Proteins in the cell-free culture supernatant of the human gut bacterium Bacteroides stercoris at stationary phase

A Bacteroides stercoris strain isolated from the human gut was grown to stationary phase. The culture was then centrifuged and passed through a 0.22 µm filter to give a cell-free supernatant. Proteins in such an exoproteome include actively secreted proteins, cargo of outer membrane vesicles shed by Bacteroides, and intracellular proteins released when cells lyse. The work was aimed at the potential of gut Bacteroidetes to produce neuroactive compounds.

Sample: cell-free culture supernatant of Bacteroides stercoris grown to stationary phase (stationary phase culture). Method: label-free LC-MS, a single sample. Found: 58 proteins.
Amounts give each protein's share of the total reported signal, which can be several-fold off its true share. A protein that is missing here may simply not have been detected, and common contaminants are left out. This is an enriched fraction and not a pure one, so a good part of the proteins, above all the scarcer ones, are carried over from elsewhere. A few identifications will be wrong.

gene or accession	protein name	abundance (%)
MDC7133998.1	tetratricopeptide repeat protein	12
MDC7132421.1	PCMD domain-containing protein	7.6
MDC7132003.1	sirohydrochlorin cobaltochelatase	7.4
MDC7132835.1	RagB/SusD family nutrient uptake outer membrane protein	6.9
MDC7132483.1	phosphoenolpyruvate carboxykinase (ATP)	5.6
MDC7132530.1	PepSY-like domain-containing protein	4.2
MDC7132368.1	epidermal growth-factor receptor (EGFR) L domain protein	4.1
MDC7131975.1	glutamate decarboxylase	3.7
MDC7132836.1	TonB-dependent receptor	3.6
MDC7133939.1	DUF4251 domain-containing protein	3.2
MDC7131958.1	trypsin-like peptidase domain-containing protein	2.9
MDC7134497.1	type I glyceraldehyde-3-phosphate dehydrogenase	2.6
MDC7132884.1	thioredoxin domain-containing protein	2.3
MDC7132264.1	beta-glucosidase BglX	2.3
MDC7132265.1	RagB/SusD family nutrient uptake outer membrane protein	2.2
MDC7134574.1	DUF4136 domain-containing protein	1.9
MDC7133138.1	malate dehydrogenase	1.9
MDC7131974.1	glutaminase A	1.9
MDC7133215.1	thiol peroxidase	1.7
MDC7134190.1	fimbrillin family protein	1.6
MDC7134437.1	insulinase family protein	1.6
MDC7133948.1	hypothetical protein PQG91_12905	1.4
MDC7133462.1	tetratricopeptide repeat protein	1.2
MDC7133126.1	triose-phosphate isomerase	1.2
MDC7134549.1	PL29 family lyase N-terminal domain-containing protein	1.1
MDC7132548.1	hypothetical protein PQG91_05625	1.1
MDC7134229.1	DUF4465 domain-containing protein	1.1
MDC7132780.1	hypothetical protein PQG91_06830	0.93
MDC7132466.1	tetratricopeptide repeat protein	0.84
MDC7133239.1	OmpA family protein	0.75
MDC7133867.1	tetratricopeptide repeat protein	0.72
MDC7133528.1	phosphoglycerate kinase	0.71
MDC7134231.1	hypothetical protein PQG91_14340	0.63
MDC7134096.1	OmpA family protein	0.6
MDC7133253.1	FimB/Mfa2 family fimbrial subunit	0.58
MDC7133478.1	DUF4960 domain-containing protein	0.57
MDC7134550.1	PKD-like domain-containing protein	0.55
MDC7133294.1	translocation/assembly module TamB domain-containing protein	0.53
MDC7133684.1	porin family protein	0.47
MDC7132317.1	DUF6242 domain-containing protein	0.42
MDC7133516.1	RagB/SusD family nutrient uptake outer membrane protein	0.4
MDC7133946.1	hypothetical protein PQG91_12895	0.4
MDC7132423.1	PCMD domain-containing protein	0.39
MDC7131858.1	META domain-containing protein	0.3
MDC7134667.1	TonB-dependent receptor	0.27
MDC7133475.1	DUF4831 family protein	0.26
MDC7133485.1	pyruvate:ferredoxin (flavodoxin) oxidoreductase	0.26
MDC7133383.1	DUF4468 domain-containing protein	0.25
MDC7131897.1	phosphopyruvate hydratase	0.2
MDC7131793.1	chaperonin GroEL	0.2
MDC7131523.1	gluconate 5-dehydrogenase	0.15
MDC7134657.1	C1 family peptidase	0.13
MDC7131494.1	acetyl-CoA hydrolase/transferase family protein	0.12
MDC7132305.1	TldD/PmbA family protein	0.11
MDC7131889.1	class II fructose-1,6-bisphosphate aldolase	0.094
MDC7132695.1	aminoacyl-histidine dipeptidase	0.084
MDC7132353.1	DUF1735 domain-containing protein	0.08
MDC7134570.1	5-nucleotidase	0.067

Outer membrane components are prominent: RagB/SusD nutrient-uptake lipoproteins, TonB-dependent receptors, OmpA-family and porin proteins, and fimbrial subunits, consistent with shed membrane vesicles carrying polysaccharide-utilization machinery. Glutamate decarboxylase and glutaminase A, which together can convert glutamine to GABA, are among the more abundant entries and bear on the neuroactive theme. Cytoplasmic enzymes such as phosphoenolpyruvate carboxykinase, glyceraldehyde-3-phosphate dehydrogenase and GroEL probably reflect some cell lysis in stationary-phase culture.